**Equus caballus T-complex protein 1 subunit beta (CCT2)**

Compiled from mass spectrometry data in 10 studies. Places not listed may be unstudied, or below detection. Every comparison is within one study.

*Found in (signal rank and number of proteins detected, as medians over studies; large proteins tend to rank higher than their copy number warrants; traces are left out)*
* myofibroblasts; #110 of 3200 (1 study)
* right ventricle; #360 of 4600 (1 study)
* seminal plasma; #130 of 550 (1 study)
* right atrium; #420 of 3900 (2 studies, 330 to 520)
* left ventricle; #480 of 3600 (2 studies, 360 to 600)
* left atrium; #480 of 3100 (3 studies, 330 to 660)
* dental pulp; #280 of 880 (1 study)
* endometrium; #650 of 2000 (1 study)
* yolk sac fluid; #440 of 660 (1 study)
* superficial digital flexor tendon; #1800 of 4600 (1 study)
* common digital extensor tendon; #1800 of 3800 (1 study)
* articular cartilage; #1600 of 3000 (1 study)
* deep digital flexor tendon; #1900 of 3900 (1 study)